Title: Drosophila melanogaster HP1c, Heterochromatin protein 1c

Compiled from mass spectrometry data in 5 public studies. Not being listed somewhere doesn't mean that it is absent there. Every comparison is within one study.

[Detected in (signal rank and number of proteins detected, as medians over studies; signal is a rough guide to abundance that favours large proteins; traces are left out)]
* larva [no. 3200 of 5000 (1 study)]
* prepupa [no. 3800 of 6900 (1 study)]

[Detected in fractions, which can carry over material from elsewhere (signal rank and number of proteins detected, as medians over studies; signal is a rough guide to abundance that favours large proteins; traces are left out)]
* L2-4 cells, final pellet [no. 980 of 3300 (1 study)]

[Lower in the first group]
* salm knockdown vs wild type, in indirect flight muscles of adult Drosophila melanogaster: 1.8-fold (n=2)

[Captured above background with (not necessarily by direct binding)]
* hangover-FLAG anti-FLAG IP vs untagged control anti-FLAG IP, in nuclear extracts of Drosophila S2 cells: 4.9-fold (n=3)

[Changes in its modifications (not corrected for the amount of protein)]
* K3 SUMOylation (diGly remnant on lysine) (Q9VCU6): 6xHis-SUMO-TR pull-down vs wild-type control pull-down, in ovaries of adult Drosophila melanogaster, Ni-affinity purified and K-GG enriched: quantified only in His-SUMO (n=3)